== Felis catus 40S ribosomal protein S21 (RPS21) ==

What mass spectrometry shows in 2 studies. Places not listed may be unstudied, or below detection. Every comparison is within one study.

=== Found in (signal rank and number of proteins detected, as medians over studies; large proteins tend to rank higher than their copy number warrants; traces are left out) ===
  skeletal muscle | #850 of 2100 (1 study)
  oocytes | #1100 of 3200 (1 study)
  connective tissue | #1100 of 1800 (1 study)